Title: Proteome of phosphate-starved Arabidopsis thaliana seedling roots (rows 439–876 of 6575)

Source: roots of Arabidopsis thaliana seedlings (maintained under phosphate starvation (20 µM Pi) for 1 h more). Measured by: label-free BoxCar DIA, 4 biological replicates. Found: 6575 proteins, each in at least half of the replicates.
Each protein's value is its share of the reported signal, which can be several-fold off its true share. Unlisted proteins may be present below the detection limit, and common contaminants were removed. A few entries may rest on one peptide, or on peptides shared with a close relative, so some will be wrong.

At3g17020 (AT3g17020/K14A17_14): 0.044%; UGP2 (UTP--glucose-1-phosphate uridylyltransferase 2): 0.044%; RPN7 (26S proteasome non-ATPase regulatory subunit 6 homolog): 0.043%; GRH1 (GRR1-like protein 1): 0.043%; LAC7 (Laccase-7): 0.043%; RABG3A (Ras-related protein RABG3a): 0.043%; LAC3 (Laccase-3): 0.043%; AT5G08570.1: 0.043%; PAF2 (Proteasome subunit alpha type-1-B): 0.043%; RPS17A (Small ribosomal subunit protein eS17z): 0.043%; MDAR1 (Monodehydroascorbate reductase 1, peroxisomal): 0.043%; DHAR1 (Glutathione S-transferase DHAR1, mitochondrial): 0.043%; PAE11 (Pectin acetylesterase 11): 0.043%; AHA9 (ATPase 9, plasma membrane-type): 0.043%; RPP0B (Large ribosomal subunit protein uL10y): 0.043%; At5g58640 ((thale cress) hypothetical protein): 0.043%; UKL2 (Uridine/cytidine kinase UKL1, chloroplastic): 0.043%; At1g76160 (Pectinesterase, putative): 0.042%; BIG5 (Brefeldin A-inhibited guanine nucleotide-exchange protein 5): 0.042%; ACCT1 (Acetyl-CoA acetyltransferase 1): 0.042%; APF2 (Aspartyl protease family protein 2): 0.042%; DIT1 (Dicarboxylate transporter 1, chloroplastic): 0.042%; ASP1 (Aspartate aminotransferase, mitochondrial): 0.042%.
MPA1 (Puromycin-sensitive aminopeptidase): 0.042%; GLU1 (Ferredoxin-dependent glutamate synthase 1, chloroplastic/mitochondrial): 0.042%; AT3G44100.1: 0.042%; CNX1 (Calnexin homolog 1): 0.042%; PAE7 (Pectin acetylesterase 7): 0.042%; RPN2 (Dolichyl-diphosphooligosaccharide--protein glycosyltransferase subunit 2): 0.042%; RPS10B (Small ribosomal subunit protein eS10y): 0.042%; PER59 (Peroxidase 59): 0.042%; TIF3E1 (Eukaryotic translation initiation factor 3 subunit E): 0.041%; AT3G52500.1: 0.041%; At3g04830 (ER membrane protein complex subunit 2): 0.041%; IGMT1 (Indole glucosinolate O-methyltransferase 1): 0.041%; DHS1 (Phospho-2-dehydro-3-deoxyheptonate aldolase 1, chloroplastic): 0.041%; VHA-a2 (V-type proton ATPase subunit a2): 0.041%; VHA-E1 (V-type proton ATPase subunit E1): 0.041%; DRP1C (Phragmoplastin DRP1C): 0.041%; RALFL22 (Protein RALF-like 22): 0.041%; At3g53180 (Nodulin / glutamate-ammonia ligase-like protein): 0.041%; RPS11C (Small ribosomal subunit protein uS17x): 0.041%; MRF1 (MA3 DOMAIN-CONTAINING TRANSLATION REGULATORY FACTOR 1): 0.04%; ALIS1 (ALA-interacting subunit 1): 0.04%; APS3 (ATP-sulfurylase 3, chloroplastic): 0.04%; At1g18070 (T10F20.8 protein): 0.04%.
PME2 (Pectinesterase 2): 0.04%; RPN2A (26S proteasome non-ATPase regulatory subunit 1 homolog A): 0.04%; RPL38A (Large ribosomal subunit protein eL38z/eL38y): 0.04%; MSRB9 (Peptide methionine sulfoxide reductase B9): 0.04%; At1g22510 (E3 ubiquitin-protein ligase RNF170): 0.04%; At5g08530 (NADH dehydrogenase [ubiquinone] flavoprotein 1, mitochondrial): 0.04%; RPS7C (Small ribosomal subunit protein eS7x): 0.04%; COR47 (Dehydrin COR47): 0.04%; At5g36230 (ARM repeat superfamily protein): 0.04%; NMT1 (Glycylpeptide N-tetradecanoyltransferase 1): 0.039%; At4g10320 (Isoleucine--tRNA ligase, cytoplasmic): 0.039%; At3g13800 (At3g13800): 0.039%; At2g36885 (Expressed protein): 0.039%; NSP4 (Thiohydroximate-O-sulfate sulfur/sulfate-lyase (nitrile-forming) NSP4): 0.039%; NIR1 (Ferredoxin--nitrite reductase, chloroplastic): 0.039%; RPL37AC (Large ribosomal subunit protein eL43y): 0.039%; AT5G56350.1: 0.039%; ACO3 (Aconitate hydratase 3, mitochondrial): 0.039%; At5g27470 (Serine--tRNA ligase, cytoplasmic): 0.039%; RPL7B (Large ribosomal subunit protein uL30y): 0.039%; VDAC2 (Mitochondrial outer membrane protein porin 2): 0.039%; RPS26C (Small ribosomal subunit protein eS26x): 0.039%; PAC1 (Proteasome subunit alpha type-4-A): 0.039%.
PMM (Phosphomannomutase): 0.039%; GLU2 (Ferredoxin-dependent glutamate synthase 2, chloroplastic): 0.039%; AT4G22010.1: 0.039%; CAT3 (Catalase-3): 0.039%; CRA1 (12S seed storage protein CRA1): 0.039%; PAG1 (Proteasome subunit alpha type-3): 0.039%; At1g78830 (EP1-like glycoprotein 2): 0.039%; MDAR3 (Monodehydroascorbate reductase 3): 0.039%; MO2 (Monooxygenase 2): 0.038%; YKT61 (VAMP-like protein YKT61): 0.038%; APA1 (Aspartic proteinase A1): 0.038%; AT4G16450.1: 0.038%; At5g20950 (Beta-D-glucan exohydrolase-like protein): 0.038%; PKP1 (Plastidial pyruvate kinase 1, chloroplastic): 0.038%; CYP18-3 (Peptidyl-prolyl cis-trans isomerase CYP18-3): 0.038%; At4g25900 (glucose-6-phosphate 1-epimerase): 0.038%; MSRB7 (Peptide methionine sulfoxide reductase B7): 0.038%; PBD1 (Proteasome subunit beta type-2-A): 0.038%; At5g16450 (Putative 4-hydroxy-4-methyl-2-oxoglutarate aldolase 2): 0.038%; HSP70-9 (Heat shock 70 kDa protein 9, mitochondrial): 0.038%; At3g13860 (Chaperonin CPN60-like 2, mitochondrial): 0.038%; SBT4.12 (Subtilisin-like protease SBT4.12): 0.038%; At3g02880 (Probable inactive receptor kinase At3g02880): 0.037%.
MHK (Serine/threonine-protein kinase MHK): 0.037%; SHM2 (Serine hydroxymethyltransferase 2, mitochondrial): 0.037%; At1g47640 (BOS complex subunit TMEM147): 0.037%; MIRO1 (Mitochondrial Rho GTPase 1): 0.037%; RPL12A/RPL12B (Large ribosomal subunit protein uL11z): 0.037%; At1g22440 (Alcohol dehydrogenase-like 2): 0.037%; At5g39410 (Probable mitochondrial saccharopine dehydrogenase-like oxidoreductase At5g39410): 0.037%; CYP51G1 (Sterol 14-demethylase): 0.037%; PRF2 (Profilin-2): 0.037%; RPT6A (26S proteasome regulatory subunit 8 homolog A): 0.037%; RPL23AA/RPL23AB (Large ribosomal subunit protein uL23z): 0.036%; PDC2 (Pyruvate decarboxylase 2): 0.036%; P4H5 (Prolyl 4-hydroxylase 5): 0.036%; GDPDL3 (Glycerophosphodiester phosphodiesterase GDPDL3): 0.036%; At1g10590 (At1g10590/F20B24_1): 0.036%; ALDH2C4 (Aldehyde dehydrogenase family 2 member C4): 0.036%; CLPC2 (Chaperone protein ClpC2, chloroplastic): 0.036%; OST3B (Probable dolichyl-diphosphooligosaccharide--protein glycosyltransferase subunit 3B): 0.036%; DHQS (3-dehydroquinate synthase, chloroplastic): 0.036%; At3g52300 (ATP synthase subunit d, mitochondrial): 0.036%; At1g75220 (Sugar transporter ERD6-like 6): 0.036%; VLN2 (Villin-2): 0.036%; UBP1B (Oligouridylate-binding protein 1B): 0.036%.
PP2AA3 (Serine/threonine-protein phosphatase 2A 65 kDa regulatory subunit A gamma isoform): 0.036%; At3g56460 (Enoyl reductase (ER) domain-containing protein): 0.036%; NUCL1 (Nucleolin 1): 0.036%; PLDDELTA (Phospholipase D delta): 0.036%; At5g23250 (Succinate--CoA ligase [ADP-forming] subunit alpha-2, mitochondrial): 0.036%; At4g23670 (Bet v I/Major latex protein domain-containing protein): 0.035%; At2g43610 (Endochitinase At2g43610): 0.035%; RPN1A (26S proteasome non-ATPase regulatory subunit 2 homolog A): 0.035%; At3g58610 (Ketol-acid reductoisomerase, chloroplastic): 0.035%; EMB1467 (NADH dehydrogenase [ubiquinone] iron-sulfur protein 1, mitochondrial): 0.035%; QPT (Nicotinate-nucleotide pyrophosphorylase [carboxylating], chloroplastic): 0.035%; CYP71A20 (Cytochrome P450 71A20): 0.035%; VLN4 (Villin-4): 0.035%; TMN2 (Transmembrane 9 superfamily member 2): 0.035%; At4g27720.1 (Molybdate-anion transporter): 0.035%; EBP1 (ERBB-3 BINDING PROTEIN 1): 0.035%; BAM5 (Beta-amylase 5): 0.035%; TOM40-1 (Mitochondrial import receptor subunit TOM40-1): 0.035%; AAE3 (Oxalate--CoA ligase): 0.034%; UXS5 (UDP-glucuronic acid decarboxylase 5): 0.034%; ABCF1 (ABC transporter F family member 1): 0.034%; POP2 (Gamma-aminobutyrate transaminase POP2, mitochondrial): 0.034%; PED1 (3-ketoacyl-CoA thiolase 2, peroxisomal): 0.034%.
FKBP62 (Peptidyl-prolyl cis-trans isomerase FKBP62): 0.034%; GDCST (Aminomethyltransferase, mitochondrial): 0.034%; At3g62120 (Proline--tRNA ligase, cytoplasmic): 0.034%; NAPRT2 (Nicotinate phosphoribosyltransferase 2): 0.034%; DHS2 (Phospho-2-dehydro-3-deoxyheptonate aldolase 2, chloroplastic): 0.033%; SBT1.8 (Subtilisin-like protease SBT1.8): 0.033%; PP2AA1 (Serine/threonine-protein phosphatase 2A 65 kDa regulatory subunit A alpha isoform): 0.033%; AHASS1 (Acetolactate synthase small subunit 1, chloroplastic): 0.033%; At5g13980 (Probable alpha-mannosidase At5g13980): 0.033%; RER1A (Protein RER1A): 0.033%; ABCC4 (ABC transporter C family member 4): 0.033%; P5CSA (Delta-1-pyrroline-5-carboxylate synthase A): 0.033%; YMF19 (ATP synthase protein YMF19): 0.033%; PP2AA2 (Serine/threonine-protein phosphatase 2A 65 kDa regulatory subunit A beta isoform): 0.033%; CYP74A (Allene oxide synthase, chloroplastic): 0.033%; AATP1 (ADP,ATP carrier protein 1, chloroplastic): 0.033%; RPS11A (Small ribosomal subunit protein uS17z): 0.033%; CEP2 (KDEL-tailed cysteine endopeptidase CEP2): 0.033%; CDA1 (Cytidine deaminase 1): 0.033%; At3g15090 (AT3g15090/K15M2_24): 0.033%; ARP1 (Large ribosomal subunit protein uL3z): 0.033%; At3g44330 (Nicalin): 0.032%; RPS29A (Small ribosomal subunit protein uS14z/uS14y/uS14x): 0.032%.
UBA1 (Ubiquitin-activating enzyme E1 1): 0.032%; S-ACP-DES1 (Stearoyl-[acyl-carrier-protein] 9-desaturase 1, chloroplastic): 0.032%; TIP2-2 (Probable aquaporin TIP2-2): 0.032%; HMGS (Hydroxymethylglutaryl-CoA synthase): 0.032%; AT4G38350.1: 0.032%; ARF1 (ADP-ribosylation factor 1): 0.032%; BAS1 (2-Cys peroxiredoxin BAS1, chloroplastic): 0.031%; ALPHA-ADR (AP-2 complex subunit alpha-1): 0.031%; At4g29690 (At4g29690): 0.031%; At5g66420 (AT5g66420/K1F13_7): 0.031%; AHB1 (Anaerobic nitrite reductase AHB1): 0.031%; ISS1 (Aromatic aminotransferase ISS1): 0.031%; OST1A (Dolichyl-diphosphooligosaccharide--protein glycosyltransferase subunit 1A): 0.031%; AT2G37620.1: 0.031%; At1g52600 (Signal peptidase complex catalytic subunit SEC11): 0.031%; AT1G03220.1: 0.031%; At5g16590 (Probable inactive receptor kinase At5g16590): 0.031%; OSCA3.1 (Hyperosmolality-gated Ca2+ permeable channel 3.1): 0.03%; PCMP-H35 (Putative pentatricopeptide repeat-containing protein At5g09950): 0.03%; RPS26A (Small ribosomal subunit protein eS26y): 0.03%; RRF (Ribosome-recycling factor, chloroplastic): 0.03%; SUR1 (S-alkyl-thiohydroximate lyase SUR1): 0.03%; AT3G55200.1: 0.03%.
PAP26 (Bifunctional purple acid phosphatase 26): 0.03%; RABD2C (Ras-related protein RABD2c): 0.03%; GAD2 (Glutamate decarboxylase 2): 0.03%; GLDP2 (Glycine dehydrogenase (decarboxylating) 2, mitochondrial): 0.03%; PGL3 (6-phosphogluconolactonase 3, chloroplastic): 0.03%; At5g19440 (NAD-dependent epimerase/dehydratase domain-containing protein): 0.03%; At3g22980 (Elongation factor-like 1): 0.03%; PAP22 (Purple acid phosphatase 22): 0.03%; At4g24340 (At4g24340): 0.03%; PBB2 (Proteasome subunit beta type-7-B): 0.03%; RGP5 (Probable UDP-arabinopyranose mutase 5): 0.03%; LACS6 (Long chain acyl-CoA synthetase 6, peroxisomal): 0.03%; ENODL19 (Early nodulin-like protein 19): 0.029%; At1g76010 (Uncharacterized protein At1g76010): 0.029%; CCT5 (T-complex protein 1 subunit epsilon): 0.029%; PME32 (Probable pectinesterase/pectinesterase inhibitor 32): 0.029%; At1g06760 (Histone H1.1): 0.029%; ALATS (Alanine--tRNA ligase): 0.029%; PRXIIB (Peroxiredoxin-2B): 0.029%; NTR2 (Thioredoxin reductase 2): 0.029%; RABF2B (Ras-related protein RABF2b): 0.029%; At3g12800 (Peroxisomal 2,4-dienoyl-CoA reductase [(3E)-enoyl-CoA-producing]): 0.029%; LACS9 (Long chain acyl-CoA synthetase 9, chloroplastic): 0.029%.
CYP98A3 (Cytochrome P450 98A3): 0.029%; PER73 (Peroxidase 73): 0.029%; SERGT1 (Peptidyl serine alpha-galactosyltransferase): 0.029%; FAD-OXR (Berberine bridge enzyme-like 22): 0.028%; PHB2 (Prohibitin-2, mitochondrial): 0.028%; CCT3 (T-complex protein 1 subunit gamma): 0.028%; At5g05010 (Coatomer subunit delta): 0.028%; TS1 (Threonine synthase 1, chloroplastic): 0.028%; At5g14590 (Isocitrate dehydrogenase [NADP], chloroplastic/mitochondrial): 0.028%; At4g00090 (AT4g00090/F6N15_8): 0.028%; SYP71 (Syntaxin-71): 0.028%; AT4G37160.1: 0.028%; At1g09740 ((thale cress) hypothetical protein): 0.028%; At5g11560 (ER membrane protein complex subunit 1): 0.028%; PURA1 (Transcription factor Pur-alpha 1): 0.028%; At2g46140 (Desiccation-related protein At2g46140): 0.028%; LKR/SDH (Alpha-aminoadipic semialdehyde synthase): 0.028%; CRC (12S seed storage protein CRC): 0.028%; KAS2 (3-oxoacyl-[acyl-carrier-protein] synthase II, chloroplastic): 0.028%; PPC2 (Phosphoenolpyruvate carboxylase 2): 0.028%; VHA-c''2/VHA-c''1 (V-type proton ATPase subunit c''2): 0.028%; U1A (U1 small nuclear ribonucleoprotein A): 0.028%; ASA1 (Anthranilate synthase alpha subunit 1, chloroplastic): 0.028%.
At1g21900 (Transmembrane emp24 domain-containing protein p24delta5): 0.027%; RPP3B (Large ribosomal subunit protein P3y): 0.027%; KING1 (SNF1-related protein kinase regulatory subunit gamma-1): 0.027%; At1g79010 (NADH dehydrogenase [ubiquinone] iron-sulfur protein 8-A, mitochondrial): 0.027%; VDAC3 (Mitochondrial outer membrane protein porin 3): 0.027%; CCT8 (T-complex protein 1 subunit theta): 0.027%; At5g42570 (Endoplasmic reticulum transmembrane protein): 0.027%; RPS19 (Small ribosomal subunit protein uS19m): 0.027%; ABCG35 (ABC transporter G family member 35): 0.027%; UBP6 (Ubiquitin carboxyl-terminal hydrolase 6): 0.027%; FSD1 (Superoxide dismutase [Fe] 1, chloroplastic): 0.027%; B''BETA/B''GAMMA (Serine/threonine protein phosphatase 2A regulatory subunit B''beta): 0.027%; At4g29480 ((thale cress) hypothetical protein): 0.027%; At1g04170 (protein-synthesizing GTPase): 0.027%; FMOGS-OX5 (Flavin-containing monooxygenase FMO GS-OX5): 0.027%; UGT74B1 (UDP-glycosyltransferase 74B1): 0.027%; At2g30620 (Histone H1.2): 0.027%; TIF4A-2 (Eukaryotic initiation factor 4A-2): 0.027%; PSAT2 (Phosphoserine aminotransferase 2, chloroplastic): 0.027%; DRP3A (Dynamin-related protein 3A): 0.027%; At2g37230 (Large ribosomal subunit protein mL102 (rPPR5)): 0.027%; AP17 (AP-2 complex subunit sigma): 0.027%; MTHFR1 (Methylenetetrahydrofolate reductase (NADH) 1): 0.027%.
HEXO1 (Beta-hexosaminidase 1): 0.027%; At1g02335 (Germin-like protein subfamily 2 member 2): 0.027%; PAE1 (Proteasome subunit alpha type-5-A): 0.026%; ECR1 (NEDD8-activating enzyme E1 catalytic subunit): 0.026%; PGIP1 (Polygalacturonase inhibitor 1): 0.026%; At1g06200 (Peptidase S24/S26A/S26B/S26C family protein): 0.026%; RPS3AB (Small ribosomal subunit protein eS1y): 0.026%; At3g02760 (Histidine--tRNA ligase, cytoplasmic): 0.026%; FLS5 (Probable flavonol synthase 5): 0.026%; AT3G44850.1: 0.026%; PER27 (Peroxidase 27): 0.026%; RPL13AB (Large ribosomal subunit protein uL13y): 0.026%; CUL1 (Cullin-1): 0.026%; PBD2 (Proteasome subunit beta type-2-B): 0.026%; WIN1 (Acetylornithine aminotransferase, chloroplastic/mitochondrial): 0.026%; JAL20 (Jacalin-related lectin 20): 0.026%; AIR12 (Auxin-induced in root cultures protein 12): 0.026%; AT4G29260.1: 0.026%; FPS1 (Farnesyl pyrophosphate synthase 1, mitochondrial): 0.026%; NTF2B (Nuclear transport factor 2B): 0.026%; UGD2 (UDP-glucose 6-dehydrogenase 2): 0.026%; PBC1 (Proteasome subunit beta type-3-A): 0.026%; AOC3 (Allene oxide cyclase 3, chloroplastic): 0.026%.
RBCS-1A (Ribulose bisphosphate carboxylase small subunit 1A, chloroplastic): 0.026%; At3g04010 (glucan endo-1,3-beta-D-glucosidase): 0.026%; FLA9 (Fasciclin-like arabinogalactan protein 9): 0.026%; At2g39530 (CASP-like protein 4D1): 0.026%; CSY4 (Citrate synthase 4, mitochondrial): 0.026%; RPN5A (26S proteasome non-ATPase regulatory subunit 12 homolog A): 0.026%; At5g44720 ((thale cress) hypothetical protein): 0.026%; At3g05500 (REF/SRPP-like protein At3g05500): 0.025%; RPL37A/RPL37B/RPL37C (Large ribosomal subunit protein eL37z): 0.025%; GAPC1 (Glyceraldehyde-3-phosphate dehydrogenase GAPC1, cytosolic): 0.025%; CPK3 (Calcium-dependent protein kinase 3): 0.025%; RABD1 (Ras-related protein RABD1): 0.025%; JAL3 (Jacalin-related lectin 3): 0.025%; ALS (Acetolactate synthase, chloroplastic): 0.025%; RABG3F (Ras-related protein RABG3f): 0.025%; At3g07570 (Cytochrome b561 and DOMON domain-containing protein At3g07570): 0.025%; NSF (Vesicle-fusing ATPase): 0.025%; At4g31480 (Coatomer subunit beta-1): 0.025%; VHA-D (V-type proton ATPase subunit D): 0.025%; RTNLB5 (Reticulon-like protein B5): 0.025%; At5g11770 (NADH dehydrogenase [ubiquinone] iron-sulfur protein 7, mitochondrial): 0.025%; At1g21440 (At1g21440): 0.025%; At4g27450 ((thale cress) hypothetical protein): 0.025%.
AT5G47950.1: 0.025%; TIF3A1 (Eukaryotic translation initiation factor 3 subunit A): 0.025%; At1g71910 (At1g71910): 0.025%; At3g03100 (Probable NADH dehydrogenase [ubiquinone] 1 alpha subcomplex subunit 12): 0.025%; UGT76B1 (UDP-glycosyltransferase 76B1): 0.024%; At1g62640 (Beta-ketoacyl-[acyl-carrier-protein] synthase III, chloroplastic): 0.024%; At3g62360 (Uncharacterized protein At3g62360): 0.024%; LAP1 (Leucine aminopeptidase 1): 0.024%; HISN4 (Imidazole glycerol phosphate synthase hisHF, chloroplastic): 0.024%; ALDH5F1 (Succinate-semialdehyde dehydrogenase, mitochondrial): 0.024%; At3g15980 (Coatomer subunit beta'-3): 0.024%; PAP7 (Purple acid phosphatase 7): 0.024%; VSR7 (Vacuolar-sorting receptor 7): 0.024%; At4g17260 (L-lactate dehydrogenase): 0.024%; SAHH2 (Adenosylhomocysteinase 2): 0.024%; APL (Myb family transcription factor APL): 0.024%; AAE7 (Acetate/butyrate--CoA ligase AAE7, peroxisomal): 0.024%; SSU1 (3-isopropylmalate dehydratase small subunit 1): 0.024%; At2g33220 (NADH dehydrogenase [ubiquinone] 1 alpha subcomplex subunit 13-B): 0.024%; IDH1 (Isocitrate dehydrogenase [NAD] regulatory subunit 1, mitochondrial): 0.024%; At3g02770 (Putative 4-hydroxy-4-methyl-2-oxoglutarate aldolase 1): 0.024%; RIDA (Reactive Intermediate Deaminase A, chloroplastic): 0.024%; At1g66800 (NAD(P)-binding Rossmann-fold superfamily protein): 0.024%.
AOC2 (Allene oxide cyclase 2, chloroplastic): 0.024%; CAM7/CAM6 (Calmodulin-7): 0.024%; RPT2B/RPT2A (26S proteasome regulatory subunit 4 homolog B): 0.024%; LPD2 (Dihydrolipoyl dehydrogenase 2, mitochondrial): 0.024%; PCK2 (Phosphoenolpyruvate carboxykinase (ATP) 2): 0.024%; EMB2360 (Glutathione reductase, chloroplastic): 0.024%; DIR7 (Dirigent protein 7): 0.024%; CALS12 (Callose synthase 12): 0.024%; psaA (Photosystem I P700 chlorophyll a apoprotein A1): 0.024%; At4g29680 (Alkaline-phosphatase-like family protein): 0.024%; GRF7 (14-3-3-like protein GF14 nu): 0.024%; SCPL48 (Serine carboxypeptidase-like 48): 0.024%; PCAP1 (Plasma membrane-associated cation-binding protein 1): 0.024%; ACT7 (Actin-7): 0.024%; VAMP722 (Vesicle-associated membrane protein 722): 0.023%; DBP (Remorin): 0.023%; ALDH3H1 (Aldehyde dehydrogenase family 3 member H1): 0.023%; CYP81F4 (Cytochrome P450 81F4): 0.023%; PLC2 (Phosphoinositide phospholipase C 2): 0.023%; At2g21390 (Coatomer subunit alpha-2): 0.023%; CSN2 (COP9 signalosome complex subunit 2): 0.023%; GDI2 (Guanosine nucleotide diphosphate dissociation inhibitor 2): 0.023%; At2g12400 (Uncharacterized protein At2g12400): 0.023%.
BTF3 (Basic transcription factor 3): 0.023%; At3g01475 (Uncharacterized protein): 0.023%; At5g25754 (Eukaryotic translation initiation factor 3 subunit L): 0.023%; RICE1 (Protein RISC-INTERACTING CLEARING 3'-5' EXORIBONUCLEASE 1): 0.023%; HOL2 (Probable thiol methyltransferase 1): 0.023%; SOX (Sulfite oxidase): 0.023%; APA3 (Aspartic proteinase A3): 0.023%; RER3 (Protein RETICULATA-RELATED 3, chloroplastic): 0.023%; NUDT3 (Nudix hydrolase 3): 0.023%; PDIL1-6 (Protein disulfide isomerase-like 1-6): 0.023%; XTH18 (Probable xyloglucan endotransglucosylase/hydrolase protein 18): 0.023%; BGLU25 (Probable inactive beta-glucosidase 25): 0.023%; BFRUCT4 (Acid beta-fructofuranosidase 4, vacuolar): 0.023%; CYC1-1 (Cytochrome c1 1, heme protein, mitochondrial): 0.023%; At1g67280 (Probable lactoylglutathione lyase, chloroplastic): 0.023%; SSL8 (Protein STRICTOSIDINE SYNTHASE-LIKE 8): 0.023%; VPS15 (Serine/threonine-protein kinase VPS15): 0.023%; At2g33410 (RRM domain-containing protein): 0.023%; PAP12 (Fe(3+)-Zn(2+) purple acid phosphatase 12): 0.023%; RABA4B (Ras-related protein RABA4b): 0.022%; psbD (Photosystem II D2 protein): 0.022%; PGK1 (Phosphoglycerate kinase 1, chloroplastic): 0.022%; At5g21950 (Alpha/beta-Hydrolases superfamily protein): 0.022%.
CCME (Cytochrome c-type biogenesis protein CcmE homolog, mitochondrial): 0.022%; GLPK (Glycerol kinase): 0.022%; RPS20B (Small ribosomal subunit protein uS10y): 0.022%; FRO4 (Ferric reduction oxidase 4): 0.022%; CCOAOMT1 (Caffeoyl-CoA O-methyltransferase 1): 0.022%; ChiC (Class V chitinase): 0.022%; At2g34040 (Apoptosis inhibitory protein 5 (API5)): 0.022%; At3g01520 (Universal stress protein A-like protein): 0.022%; AT2G37970.1: 0.022%; SPS1 (Sucrose-phosphate synthase 1): 0.022%; TRX3 (Thioredoxin H3): 0.022%; SKU5 (Monocopper oxidase-like protein SKU5): 0.022%; AGT2 (Alanine--glyoxylate aminotransferase 2 homolog 1, mitochondrial): 0.022%; PSAD2 (Photosystem I reaction center subunit II-2, chloroplastic): 0.022%; MOS4 (Pre-mRNA-splicing factor SPF27 homolog): 0.022%; HST (Shikimate O-hydroxycinnamoyltransferase): 0.022%; At1g14650 (Probable splicing factor 3A subunit 1): 0.022%; At5g16930 (AAA+ ATPase domain-containing protein): 0.022%; At5g42250 (Alcohol dehydrogenase-like 7): 0.022%; At1g14810 (Semialdehyde dehydrogenase family protein): 0.022%; At5g51630 (ADP-ribosyl cyclase/cyclic ADP-ribose hydrolase): 0.022%; At5g09770 (At5g09770): 0.022%; TGG3 (Putative myrosinase 3): 0.022%.
RHM1 (Trifunctional UDP-glucose 4,6-dehydratase/UDP-4-keto-6-deoxy-D-glucose 3,5-epimerase/UDP-4-keto-L-rhamnose-reductase RHM1): 0.022%; ACX2 (Acyl-coenzyme A oxidase 2, peroxisomal): 0.022%; PPT1 (Phosphoenolpyruvate/phosphate translocator 1, chloroplastic): 0.022%; PER21 (Peroxidase 21): 0.022%; CPK6 (Calcium-dependent protein kinase 6): 0.022%; SYT1 (Synaptotagmin-1): 0.022%; At1g31730 (AP-4 complex subunit epsilon): 0.022%; AKHSDH1 (Bifunctional aspartokinase/homoserine dehydrogenase 1, chloroplastic): 0.022%; EIF(ISO)4E (Eukaryotic translation initiation factor isoform 4E): 0.022%; RPS6A (Small ribosomal subunit protein eS6z): 0.022%; SBT1.4 (Subtilisin-like protease SBT1.4): 0.022%; At3g08030 (Uncharacterized protein At3g08030): 0.022%; At1g60420 (Probable nucleoredoxin 1): 0.022%; RPL36B (Large ribosomal subunit protein eL36y): 0.022%; ABCG37 (ABC transporter G family member 37): 0.022%; RPT3 (26S proteasome regulatory subunit 6B homolog): 0.021%; RPT1A (26S proteasome regulatory subunit 7 homolog A): 0.021%; VPS35A (Vacuolar protein sorting-associated protein 35A): 0.021%; CAR10 (Protein C2-DOMAIN ABA-RELATED 10): 0.021%; HSP70-17 (Heat shock 70 kDa protein 17): 0.021%; ACLA-1 (ATP-citrate synthase alpha chain protein 1): 0.021%; At1g74260 (Probable phosphoribosylformylglycinamidine synthase, chloroplastic/mitochondrial): 0.021%; AXS2 (UDP-D-apiose/UDP-D-xylose synthase 2): 0.021%.
HSP90-5 (Heat shock protein 90-5, chloroplastic): 0.021%; VLN3 (Villin-3): 0.021%; G6PD5 (Glucose-6-phosphate 1-dehydrogenase 5, cytoplasmic): 0.021%; At5g06660 (Calcium load-activated calcium channel): 0.021%; DGR1 (Protein DUF642 L-GALACTONO-1,4-LACTONE-RESPONSIVE GENE 1): 0.021%; LSM6A (Sm-like protein LSM6A): 0.021%; ENODL14 (Early nodulin-like protein 14): 0.021%; At5g64270 (Nuclear protein-like): 0.021%; At4g39150 (AT4g39150/T22F8_50): 0.021%; At3g51140 (DnaJ (DUF3353)): 0.021%; OST48 (Dolichyl-diphosphooligosaccharide--protein glycosyltransferase 48 kDa subunit): 0.021%; UGD4 (UDP-glucose 6-dehydrogenase 4): 0.021%; PMDH1 (Malate dehydrogenase 1, peroxisomal): 0.021%; At4g21105 (Cytochrome-c oxidase/ electron carrier): 0.021%; At1g63010 (SPX domain-containing membrane protein At1g63010): 0.021%; At1g06550 (3-hydroxyisobutyryl-CoA hydrolase-like protein 5): 0.021%; PATL3 (Patellin-3): 0.021%; AT5G60160.1: 0.021%; AT3G61540.1: 0.021%; PAL1 (Phenylalanine ammonia-lyase 1): 0.021%; DIR1 (Dirigent protein 1): 0.021%; RPL35A (Large ribosomal subunit protein uL29z): 0.021%; ALDH10A9 (Aminoaldehyde dehydrogenase ALDH10A9, peroxisomal): 0.021%.
UBP12 (Ubiquitin C-terminal hydrolase 12): 0.021%.